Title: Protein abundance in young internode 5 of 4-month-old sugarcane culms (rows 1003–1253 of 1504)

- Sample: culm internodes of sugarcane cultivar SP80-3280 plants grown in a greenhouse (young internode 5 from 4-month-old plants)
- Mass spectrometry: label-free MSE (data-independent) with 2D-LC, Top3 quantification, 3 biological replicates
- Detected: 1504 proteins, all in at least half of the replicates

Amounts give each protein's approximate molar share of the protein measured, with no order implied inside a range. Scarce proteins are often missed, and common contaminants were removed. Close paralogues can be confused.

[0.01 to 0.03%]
- activator of 90 kda heat shock protein atpase (SCACLR1057G08)
- remorin like isoform 1 (SCACLR2007G05)
- dirigent like protein pdir9 precursor (SCACRZ3107F03)
- inosine 5 monophosphate dehydrogenase 2 (SCACST3159D04)
- glutaredoxin subgroup ii (SCAGLB1071F12)
- methionine aminopeptidase 2b (SCAGLR1021B12)
- acetohydroxyacid synthase (SCAGLR1021D07)
- udp n acetylglucosamine pyrophosphorylase (SCAGLR1021D12)
- nadh ubiquinone oxidoreductase 13 kda b subunit (SCAGLR1021H11)
- e3 ubiquitin protein ligase herc2 like (SCAGLR1043C11)
- cytochrome p450 cyp74a19 (SCAGLR1043E04)
- temperature induced lipocalin 1 (SCAGLR2011F12)
- 40s ribosomal protein s24 (SCAGLR2018G06)
- ap 2 complex subunit (SCAGLR2033B02)
- eukaryotic translation initiation factor 3 subunit 2 (SCBFFL5074B10)
- ruvbl1 protein (SCBFLR1039D09)
- mitochondrial import receptor subunit tom40 like (SCBFLR1083D01)
- protein phosphatase 2c isoform epsilon (SCBFLR1083D06)
- glycosyl hydrolases family 38 expressed (SCBFLR1083E01)
- nucleoside diphosphate kinase i (SCBFLR1083E03)
- nucleic acid binding protein (SCBFLR1083E04)
- pollen specific protein like (SCBGAM1091C03)
- seed maturation protein (SCBGLR1002A11)
- importin beta like protein (SCBGLR1003G06)
- acidic ribosomal protein p2a 2 (SCBGLR1023C09)
- lsm sm like protein family member (SCBGLR1098A04)
- glyceraldehyde 3 phosphate dehydrogenase b (SCBGLR1099C04)
- grf interacting factor 2 (SCBGLR1120G03)
- skp1 like protein 1a (SCBGRT3073A05)
- 10 kda expressed (SCCCAM1C04B04)
- 4 coumarate ligase (SCCCCL3002A03.b)
- alanine aminotransferase (SCCCCL3002A09.b)
- tpa class iii peroxidase 60 precursor (SCCCCL3003B02.b)
- citrate glyoxysomal precursor (SCCCCL3003F11.b)
- uridine cytidine kinase like 1 (SCCCCL3003G12.b)
- transaminase transferring nitrogenous groups (SCCCCL3004C10.b)
- heat shock cognate 90 kda (SCCCCL3005G07.b)
- 3 hydroxyisobutyryl coenzyme a hydrolase (SCCCCL3080E11)
- xylose isomerase (SCCCCL3140B03)
- serine threonine protein phosphatase 6 (SCCCCL4002C06)
- isco subunit binding protein alpha chloroplast expressed (SCCCCL4005E12)
- adenylosuccinate lyase (SCCCCL4007F09)
- toc75 orysj ame full protein chloroplastic ame full 75 kda translocon at the outer envelope membra (SCCCCL4011E03)
- 12 oxo phytodienoic acid reductase (SCCCCL4013D09)
- Oryza sativa unknown protein AAP03423 Saccharum hybrid cultivar R570 (SCCCCL4013E03)
- isopenicillin n epimerase (SCCCCL5002C02)
- beta galactosidase expressed (SCCCCL6004H07)
- xaa pro dipeptidase (SCCCCL7002F03)
- auxin induced protein pcnt115 (SCCCFL1003H07)
- hypothetical protein SORBIDRAFT 03g027650 Sorghum bicolor (SCCCFL4091H01)
- hypothetical protein SORBIDRAFT 04g031190 Sorghum bicolor (SCCCLB1001D05)
- nucleolar protein expressed (SCCCLB1002C04)
- usp family protein (SCCCLB1002F02)
- protoporphyrinogen ix oxidase 1 (SCCCLB1021E12)
- proline iminopeptidase like (SCCCLB1023A12)
- armadillo beta catenin like repeat family protein (SCCCLB1023G10)
- cop1 interacting protein 7 like protein (SCCCLB1024F11)
- arm repeat containing protein (SCCCLB1C06G12)
- cop9 signalosome complex subunit 8 (SCCCLR1001A02)
- splicing factor u2af 65 kda subunit (SCCCLR1001B10)
- oxysterol binding protein (SCCCLR1024G02)
- zinc finger c x8 c x5 c x3 h type family protein (SCCCLR1048C08)
- 26s proteasome non atpase regulatory subunit 3 (SCCCLR1048G11)
- thioredoxin h type (SCCCLR1066H08)
- calcyclin binding protein (SCCCLR1068D06)
- kh domain containing protein (SCCCLR1070B07)
- mtbc sorbi ame full probable bifunctional methylthioribulose 1 phosphate dehydratase enolase phosph (SCCCLR1070G05)
- voltage gated potassium channel beta subunit (SCCCLR1072E06)
- tetratricopeptide repeat protein kiaa0103 (SCCCLR1076B11)
- pdil2 2 zea mays protein disulfide isomerase (SCCCLR1077B12)
- sorting nexin 1 (SCCCLR1078D11)
- cytochrome c oxidase subunit (SCCCLR1080A05)
- heat shock 70 kda protein (SCCCLR1080E07)
- uncharacterized protein LOC100276827 Zea mays (SCCCLR1C01D11)
- splicing factor u2af 38 kda subunit (SCCCLR1C03D02)
- salt gene product (SCCCLR1C03D07)
- selenoprotein o (SCCCLR1C04B11)
- heat repeat family protein (SCCCLR1C05B10)
- gamma glutamyl hydrolase precursor (SCCCLR1C07B06)
- ras related protein rab7 (SCCCLR1C07D08)
- 60s ribosomal protein l7 1 (SCCCLR1C10E12)
- huntingtin interacting protein k like (SCCCLR2001E04)
- ramosa 1 enhancer locus 2 (SCCCLR2001H02)
- ubiquitin carboxyl terminal hydrolase 12 like (SCCCLR2002G05)
- uncharacterized protein LOC100193501 Zea mays (SCCCLR2C02C06)
- hydroquinone glucosyltransferase (SCCCLR2C03C10)
- ras related protein rab11d (SCCCRT1001E12)
- nicalin precursor (SCCCRT1002C11)
- hypothetical protein SORBIDRAFT 04g028510 Sorghum bicolor (SCCCRT1002E04)
- snare domain containing protein (SCCCRT2004D12)
- hypothetical protein SORBIDRAFT 01g048260 Sorghum bicolor (SCCCRZ1001C11)
- chaperone dna j2 (SCCCRZ1002B09)
- rh52b orysj ame full dead box atp dependent rna helicase 52b ame full 10b (SCCCRZ1002D10)
- ribonuclease h related protein (SCCCRZ1004B02)
- eukaryotic translation initiation factor 2 beta subunit (SCCCRZ1C01A11)
- arginine serine rich splicing factor (SCCCRZ2001A11)
- gtpase sar1 (SCCCRZ2001B06)
- 60s ribosomal protein l7a (SCCCRZ2001H04)
- prefoldin subunit expressed (SCCCRZ2002E08)
- 40s ribosomal protein (SCCCRZ2003E04)
- nadp dependent glyceraldehyde 3 phosphate dehydrogenase (SCCCRZ2004A06)
- cinnamoyl reductase like 2a (SCCCRZ2004E10)
- fructose tagatose bisphosphate aldolase (SCCCRZ2C01A07)
- pto kinase interactor 1 (SCCCRZ2C03F07)
- uncharacterized protein LOC100217086 Zea mays (SCCCRZ2C04A03)
- stress protein (SCCCRZ2C04B04)
- nadp dependent oxidoreductase p1 (SCCCRZ3004B01)
- chlorophyll a b binding protein 1 (SCCCST1001B11)
- anthocyanidin 3 o glucosyltransferase (SCEPAM1053H01)
- hypothetical protein SORBIDRAFT 10g008280 Sorghum bicolor (SCEPAM2013E06)
- glycyl trna synthetase (SCEPCL6018F02)
- sucrose synthase expressed (SCEPCL6023F02)
- dynamin like protein 2a (SCEPLR1030H09)
- probable glycerophosphoryl diester phosphodiesterase 2 like (SCEPLR1051D01)
- nad dependent malic enzyme 62 kda mitochondrial like (SCEPSB1128E09)
- chaperonin cpn60 like mitochondrial like (SCEQLB1067D06)
- acetylornithine aminotransferase (SCEQLR1029A04)
- purple acid phosphatase precursor (SCEQLR1091F02)
- transposon protein (SCEQLR1093B12)
- aba stimulation map kinase (SCEQRT1030A09)
- nitrilase 1 (SCEQRT2027E03)
- gdp mannose epimerase 1 (SCEQRT2095D10)
- hypothetical protein SORBIDRAFT 04g034640 Sorghum bicolor (SCEQRZ3091H04)
- dut orysj ame full deoxyuridine 5 triphosphate nucleotidohydrolase short dutpase ame full dutp py (SCEZAM2031E09)
- pyruvate cytosolic isozyme (SCEZLB1006G09)
- SCEZLB1008B10
- annexin d4 like (SCEZLB1010C01)
- nadh ubiquinone oxidoreductase b22 like subunit (SCEZLB1010E07)
- isoamyl acetate hydrolyzing esterase (SCEZRT2024B10)
- thioredoxin domain containing protein 9 homolog (SCEZRZ1012C04)
- rh37 orysj ame full dead box atp dependent rna helicase 37 ame full 10a (SCEZRZ1012D01)
- sucrose synthase (SCEZRZ3099D06)
- histidine triad nucleotide binding protein (SCJFAM1066B05)
- 60s ribosomal protein l18a (SCJFLR1013D01)
- heat and acid stable phosphoprotein (SCJFLR1017A04)
- mitochondrial aldehyde dehydrogenase aldh2a (SCJFLR1073D12)
- low molecular weight protein tyrosine phosphatase slr0328 (SCJFLR1074H03)
- pyruvate decarboxylase (SCJFRT1005D04)
- wd repeat containing protein 61 like (SCJFRT1008A03)
- hypersensitive induced response protein (SCJFRT1008C05)
- fumarylacetoacetase Zea mays (SCJFRT1010A12)
- oep24 orysi ame full outer envelope pore protein chloroplastic ame full chloroplastic outer envelo (SCJFRT1012A02)
- puromycin sensitive aminopeptidase isoform 1 (SCJFRT2059E04)
- ac077693 26 pyruvate kinase (SCJFRZ1006A12)
- endothelial differentiation related factor 1 (SCJFRZ2015A10)
- hypothetical protein SORBIDRAFT 06g030050 Sorghum bicolor (SCJFRZ2025B07)
- thaumatin like cytokinin binding expressed (SCJFRZ2025E05)
- gmp synthase (SCJFRZ2026B04)
- pura1 sorbi ame full adenylosuccinate synthetase chloroplastic short ampsase 1 short 1 ame full i (SCJFRZ2026E06)
- nadph thioredoxin reductase (SCJFRZ2027B03)
- gda1 cd39 family protein (SCJFRZ2029D05)
- ras association and pleckstrin homology domains 1 isoform 2 (SCJFRZ2033C10)
- proteasome subunit beta type 5 precursor (SCJLAM1062A02)
- dehydrin cor410 (SCJLFL1048D03)
- dna repair protein rad23 (SCJLLR1033C10)
- beta expansin 1a precursor (SCJLLR1033E07)
- eukaryotic translation initiation factor 3 subunit a (SCJLLR1033G09)
- hmgi y protein (SCJLLR1101G05)
- ef hand family expressed (SCJLLR1103G09)
- 20 kda chloroplastic like (SCJLLR1106F03)
- hypothetical protein SORBIDRAFT 02g035960 Sorghum bicolor (SCJLLR1107G06)
- plastid lipid associated protein 2 (SCJLRT1016A04)
- protease 2 (SCJLRT1018H05)
- heme binding protein 2 (SCJLRT2049D05)
- pyruvate cytosolic isozyme (SCJLRT2051C04)
- hypothetical protein SORBIDRAFT 01g028100 Sorghum bicolor (SCJLST1025E01)
- hexokinase 5 (SCMCAM2084F02)
- c terminal region family expressed (SCMCRT2085B01)
- prefoldin subunit 6 (SCMCRT2102D05)
- urease accessory protein ureg (SCMCRT2104E09)
- 3 mercaptopyruvate sulfurtransferase like isoform 2 (SCMCST1054G01)
- atp dependent clp protease proteolytic subunit (SCMCST3167F07)
- 26s protease regulatory subunit 4 (SCQGHR1013C08)
- ras related protein rab11a (SCQGLB1027A01)
- vip3 protein (SCQGLB1027C07)
- carrier protein (SCQGLR1019A07)
- nadh ubiquinone oxidoreductase subunit (SCQGLR2017D02)
- dehydrogenase reductase sdr family member 2 (SCQGLR2032B05)
- predicted protein Hordeum vulgare subsp vulgare (SCQGST1032H01)
- 10 deacetylbaccatin iii 10 o acetyltransferase (SCQSLB1052F09)
- eukaryotic translation initiation factor 3 subunit a (SCQSLR1018F09)
- dihydroxy 3 keto 5 methylthiopentene dioxygenase 2 like (SCQSLR1040D11)
- acyl binding protein (SCQSRT1034F12)
- delta 1 pyrroline 5 carboxylate synthetase (SCQSRT1034H05)
- pleckstrin homology domain family a (SCQSRT1035E09)
- rab gdp dissociation inhibitor alpha like (SCQSRT2036C01)
- ankyrin protein (SCRFFL5039B12)
- nitrilase 2 (SCRFLR1012D12)
- seed maturation protein (SCRFLR1012E12)
- thioredoxin family trp26 like protein (SCRFLR1055F07)
- aspartic proteinase nepenthesin 2 precursor (SCRFLR2038B01)
- beta alanine synthase (SCRLAM1013H01)
- adapter related protein complex 4 epsilon 1 subunit (SCRLFL1007A02)
- ribokinase like isoform 1 (SCRLFL4025E09)
- allene oxide cyclase 4 (SCRLLR1038C12)
- importin alpha re exporter (SCRUFL1023G04)
- bet v i allergen (SCRUHR1074B04)
- xylose isomerase (SCSBAD1085A06)
- pp2ac 3 phosphatase 2a isoform 3 belonging to family 1 (SCSBLB1033E06)
- clpc1 orysj ame full chaperone protein chloroplastic ame full atp dependent clp protease atp bindi (SCSBRZ3117C09)
- pentatricopeptide repeat containing protein mitochondrial like (SCSBRZ3118H12)
- nadp dependent alkenal double bond reductase p1 like (SCSBST3093F07)
- endo beta d glucanase (SCSFAD1115E11)
- tgf beta receptor interacting protein 1 (SCSFAM1075C08)
- oxidoreductase Zea mays (SCSFAM1077D01)
- acid phosphatase (SCSFFL4017B02)
- fk506 binding protein 2 1 precursor (SCSFHR1046G01)
- ankyrin repeat domain containing protein 2 (SCSFLR2009H11)
- cytochrome c oxidase subunit vb precursor (SCSFLR2031H06)
- protein lrp16 (SCSFRT2070A04)
- anthocyanidin 3 o glucosyltransferase (SCSGAD1006B03)
- ribonucleotide reductase (SCSGAM1094A08)
- quinone oxidoreductase (SCSGHR1071C12)
- rh52c orysj ame full dead box atp dependent rna helicase 52c (SCSGRT2066B08)
- calreticulin precursor (SCSGST1072D03)
- clpc1 orysj ame full chaperone protein chloroplastic ame full atp dependent clp protease atp bindi (SCUTLR1015G10)
- cytochrome heme protein (SCUTLR1058A12)
- esterase precursor (SCUTLR2023A03)
- chlorophyll a b binding protein (SCUTST3086G11)
- npl4 family protein (SCVPCL6044F01)
- leucine rich repeat family expressed (SCVPLB1015A04)
- shikimate biosynthesis protein arode (SCVPLB1017E07)
- pyrophosphate dependent phosphofructo 1 kinase (SCVPLR2027B12)
- tubulin specific chaperone b (SCVPLR2027D05)
- sec1 family transport protein sly1 like (SCVPRT2073G02)
- auxin induced protein pcnt115 (SCVPRT2074E05)
- glutamate decarboxylase (SCVPRT2075F07)
- gdp l fucose synthase 1 (SCVPRZ2040E07)
- glutaminyl trna synthetase (SCVPRZ2042F09)
- rna binding protein (SCVPRZ2043A07)

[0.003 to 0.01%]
- dihydrolipoamide s acetyltransferase (SCAGRT2041G07)
- nucleic acid binding protein (SCBFSB1045E12.b)
- mitochondrial prohibitin complex protein 2 (SCCCCL3120H09)
- cgep orysj ame full probable glutamyl chloroplastic flags precursor (SCCCLR1024F01)
- nadph dependent reductase a1 b (SCCCLR1048F09)
- sec14 cytosolic factor (SCCCLR1067B10)
- uncharacterized protein LOC100191418 precursor Zea mays (SCCCSB1003H06)
- plant specific domain tigr01627 family protein (SCCCST1002D05)
- hypothetical protein SORBIDRAFT 06g000580 Sorghum bicolor (SCCCST1007H01)
- pyrroline 5 carboxylate reductase (SCEPRZ1011H03)
- gme2 orysj ame full gdp mannose epimerase 2 short gdp man epimerase 2 (SCEQRT1028A02)
- loc100283433 precursor (SCEQRT2028D09)
- tip120 protein (SCEQRT2096F01)
- plasminogen activator inhibitor 1 rna binding protein (SCJFLR1074G04)
- hypothetical protein SORBIDRAFT 02g029800 Sorghum bicolor (SCJFRZ2014H04)
- mitochondrial import receptor subunit tom20 (SCJLLR1108F04)
- protein mago nashi (SCQSAM2100C08)
- udp glucuronic acid decarboxylase (SCRLFL4004D05)
- sumo activating enzyme subunit 2 like (SCSGHR1071C01)
- isovaleryl dehydrogenase (SCVPRT2076C02)
- peroxidase 2 like (SCVPRZ2035F03)